Lectin, mannose binding 2 (LMAN2) in Chlorocebus sabaeus

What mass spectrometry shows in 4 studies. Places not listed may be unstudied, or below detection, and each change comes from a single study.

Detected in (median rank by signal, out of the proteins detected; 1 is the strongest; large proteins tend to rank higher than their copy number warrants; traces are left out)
  COS-7 cells: rank 710 of 7900 (1 study)
  Vero E6 cells (Chlorocebus sabaeus with Severe acute respiratory syndrome coronavirus 2): rank 630 of 4400 (3 studies, 540 to 1100)
  Vero E6 cells: rank 1800 of 5100 (2 studies, 920 to 2700)